**CARP3-YFP interacting proteins from GFP-trap pull-downs in Trypanosoma brucei bloodstream forms**

CARP3 (cAMP response protein 3) is a trypanosome-specific protein that sits at the tip of the flagellar membrane and is needed for social motility and for colonizing the tsetse fly salivary glands. Bloodstream-form T. brucei AnTat 1.1E cells expressing CARP3 fused to YFP were lysed in mild detergent. The tagged protein and its partners were captured with a GFP nanobody on beads. Pull-downs from untagged wild-type cells served as the background control.

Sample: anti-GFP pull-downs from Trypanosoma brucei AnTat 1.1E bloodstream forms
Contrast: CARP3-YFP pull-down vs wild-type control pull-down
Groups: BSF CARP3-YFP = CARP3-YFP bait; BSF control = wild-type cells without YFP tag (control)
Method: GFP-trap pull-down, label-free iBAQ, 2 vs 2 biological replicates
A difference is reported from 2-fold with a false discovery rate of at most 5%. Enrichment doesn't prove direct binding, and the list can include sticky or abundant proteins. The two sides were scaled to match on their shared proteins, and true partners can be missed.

Of 104 proteins compared, 4 were enriched.

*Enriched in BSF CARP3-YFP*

| Symbol | Description | Fold | Same direction in |
| --- | --- | --- | --- |
| Tb927.7.5340 | cAMP response protein 3 | 9800x | 2/2 |

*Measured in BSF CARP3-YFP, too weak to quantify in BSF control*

| Gene | Name | Replicates detected |
| --- | --- | --- |
| Tb927.4.4430 | adenylyl cyclase | 2/2 |
| Tb927.7.7520 | receptor-type adenylate cyclase GRESAG 4, putative | 2/2 |
| Tb927.8.7940 | receptor-type adenylate cyclase GRESAG 4, putative | 2/2 |

Besides the CARP3 bait itself, the significantly enriched proteins are adenylate cyclases, including receptor-type GRESAG4 family members that were not detected in control pull-downs. This fits the view that CARP3 forms a complex with several adenylate cyclase isoforms at the flagellar tip.